## Enoyl-CoA hydratase 1 (ECH1), Equus caballus

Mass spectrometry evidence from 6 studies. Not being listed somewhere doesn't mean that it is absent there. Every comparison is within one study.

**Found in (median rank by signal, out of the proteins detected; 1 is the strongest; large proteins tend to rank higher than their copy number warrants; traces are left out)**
  right ventricle: no. 230 of 4600 (1 study)
  left ventricle: no. 290 of 3600 (2 studies, 240 to 330)
  right atrium: no. 320 of 3900 (2 studies, 250 to 380)
  left atrium: no. 340 of 3100 (3 studies, 220 to 400)
  superficial digital flexor tendon: no. 1200 of 4600 (1 study)
  endometrium: no. 910 of 2000 (1 study)
  deep digital flexor tendon: no. 1300 of 3900 (1 study)
  common digital extensor tendon: no. 1300 of 3800 (1 study)
  articular cartilage: no. 1800 of 3000 (1 study)